# Yersinia pestis Autonomous glycyl radical cofactor (grcA)

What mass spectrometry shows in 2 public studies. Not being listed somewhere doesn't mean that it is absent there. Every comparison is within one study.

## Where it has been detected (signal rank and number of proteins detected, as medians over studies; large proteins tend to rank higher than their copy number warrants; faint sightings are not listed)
* cultured cells: rank 80 of 1600 (1 study)
* flea proventriculus (Yersinia pestis with Xenopsylla cheopis): rank 580 of 1300 (1 study)

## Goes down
* hdfR deletion vs wild type, grown at 21 °C — Yersinia pestis KIM10+ grown in LB broth at 21 °C to mid-exponential phase — 1.6× (n=5)
* hdfR deletion vs wild type, grown at 37 °C — Yersinia pestis KIM10+ grown in LB broth at 37 °C to mid-exponential phase — 1.7× (n=5)